**Saccharomyces cerevisiae PNO1 (Pre-rRNA-processing protein PNO1)**

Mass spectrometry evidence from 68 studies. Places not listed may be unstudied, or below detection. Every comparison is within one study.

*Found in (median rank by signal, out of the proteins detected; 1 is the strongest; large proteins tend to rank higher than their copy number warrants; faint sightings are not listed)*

  cultured cells — #1000 of 3300 (57 studies, middle half 850 to 1300)

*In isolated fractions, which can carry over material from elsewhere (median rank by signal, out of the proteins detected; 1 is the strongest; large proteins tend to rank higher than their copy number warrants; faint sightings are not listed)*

  cultured cells, crude membranes — #180 of 3500 (1 study)
  cultured cells, 78,000 g pellet — #400 of 2800 (1 study)
  cultured cells, chromatin — #510 of 4300 (2 studies, 320 to 700)
  cultured cells, ribosomes — #500 of 1900 (1 study)
  cultured cells, 24,000 g pellet — #720 of 3400 (1 study)
  cultured cells, nucleus — #820 of 3400 (1 study)
  cultured cells, insoluble fraction — #880 of 3200 (1 study)
  cultured cells, 12,000 g pellet — #1100 of 3600 (1 study)

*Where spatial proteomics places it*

  nucleus — yeast cells

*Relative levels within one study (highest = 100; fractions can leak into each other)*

  fractions of cultured cells: crude membranes 100, whole 53, carbonate-washed membranes 23, ER membranes, Rtn1 immunoisolation 20
  fractions of cultured cells: 78,000 g pellet 100, 24,000 g pellet 57, cytosol 47, 1,000 g pellet 39, down to 6,000 g pellet 29

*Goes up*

  soluble fraction of Saccharomyces cerevisiae cultures; 42 °C for 30 min then recovery at 25 °C vs 25 °C: 2.1x (n=3)
  Saccharomyces cerevisiae cells; 30 min recovery vs YPE growth, wild type: 2.1x (n=3)
  Saccharomyces cerevisiae cells; 2 h recovery vs YPE growth, wild type: 3.4x (n=3)
  Saccharomyces cerevisiae W303-derived yeast cells; pho81 deletion vs wild type, both under phosphate starvation: 1.5x (n=3)

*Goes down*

  wild-type Saccharomyces cerevisiae cells grown in SCD medium; tunicamycin (4 h) vs untreated: 5.5x (n=4)
  wild-type Saccharomyces cerevisiae cells grown in SCD medium; rpn4 deletion vs wild type, both untreated: 1.6x (n=4)
  wild-type Saccharomyces cerevisiae cells grown in SCD medium; tunicamycin (4 h) vs untreated, in rpn4 deletion cells: 4x (n=4)
  soluble fraction of Saccharomyces cerevisiae cultures; 46 °C for 30 min vs 25 °C: quantified only in 25 °C (n=3)
  Saccharomyces cerevisiae cells grown in synthetic complete glucose medium; ups1Δ vs wild type: 1.7x (n=4)
  chromatin fraction of alpha-factor G1-arrested Saccharomyces cerevisiae cells; Zeocin vs untreated, in wild-type cells: 1.4x (n=3)
  Saccharomyces cerevisiae cells; 37 °C for 60 min vs 25 °C, wild type: 1.8x (n=3)
  Saccharomyces cerevisiae cells; 42 °C for 60 min vs 25 °C, wild type: 1.9x (n=3)
  Saccharomyces cerevisiae cells; 42 °C for 60 min vs 25 °C, Hsf1-depleted Msn2/4-deleted cells: 9.3x (n=3)
  Saccharomyces cerevisiae cells; 37 °C for 60 min vs 25 °C, Hsf1-depleted Msn2/4-deleted cells: 3.7x (n=3); this study has 3 more such comparisons
  sucrose gradient fractions of formaldehyde-crosslinked cytoplasmic extracts from Saccharomyces cerevisiae BY4741 cells; 0.45 mM H2O2 (15 min) vs untreated, monosome fraction: 2.4x (n=4)
  Saccharomyces cerevisiae BY4741 cells; 2 h glycerol at 37°C vs glucose, wild type: 2x (n=4)
  whole-cell homogenate of Saccharomyces cerevisiae (strain SSY122) cells grown in SCD medium; 8 mM DTT (2 h) vs untreated: 2.6x (n=3)
  whole-cell homogenate of Saccharomyces cerevisiae (strain SSY122) cells grown in SCD medium; 2 ug/ml tunicamycin (3 h) vs untreated: 3.2x (n=3)
  Saccharomyces cerevisiae cells; ethanol vs glucose as carbon source, wild type: 3.6x (n=4)

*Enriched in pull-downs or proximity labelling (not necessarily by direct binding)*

  anti-GFP pull-downs from rapamycin-treated Saccharomyces cerevisiae cells; eGFP-Atg8 pull-down (wild-type Ede1) vs untagged control: 11x (n=4)
  anti-GFP pull-downs from rapamycin-treated Saccharomyces cerevisiae cells; eGFP-Atg8 pull-down (Ede1 AIM mutant) vs untagged control: 16x (n=4)
  TAP pull-downs from Saccharomyces cerevisiae BY4741 cells grown in YPD; Prp43-TAP pull-down vs untagged control pull-down: 3.4x (n=4)
  GFP-Trap pull-downs from baker's yeast cells; Pwp2-GFP pull-down vs GFP alone, both with empty vector: 37x (n=4)
  GFP-Trap pull-downs from baker's yeast cells; Pwp2-GFP pull-down vs GFP alone, both with b2-DHFR clogger induced: 30x (n=4)
  GFP-Trap pull-downs from baker's yeast cells; Utp18-GFP pull-down vs GFP alone, both with empty vector: 32x (n=4)
  GFP-Trap pull-downs from baker's yeast cells; Utp18-GFP pull-down vs GFP alone, both with b2-DHFR clogger induced: 22x (n=4)

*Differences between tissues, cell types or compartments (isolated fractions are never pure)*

  high-speed sedimentation fractions of cross-linked lysate of Saccharomyces cerevisiae cells expressing Myc-tagged Tpk3; pellet vs supernatant fraction, unstressed: 3.7x higher (n=3)
  Saccharomyces cerevisiae cells expressing Elo3 bait grown in SCD complete medium; Elo3-isolated ER membranes vs whole cell lysate: 1.7x lower (n=3)
  Saccharomyces cerevisiae cells expressing Rtn1 bait grown in SCD complete medium; Rtn1-isolated ER membranes vs whole cell lysate: 1.4x lower (n=3)

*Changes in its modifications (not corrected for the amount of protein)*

  S22 phosphorylation (Q99216): Saccharomyces cerevisiae cells grown in synthetic dextrose complete medium; rapamycin for 1 h vs untreated, in npr1 deletion cells: 1.7x lower (n=3)
  S23 phosphorylation (Q99216): Saccharomyces cerevisiae wild-type cells grown in synthetic dextrose complete medium; nitrogen starvation vs exponential growth, wild type: 1.7x lower (n=6)
  S47 phosphorylation (Q99216): Saccharomyces cerevisiae BY4741 cells; starvation vs exponential growth: 2.3x lower (n=2)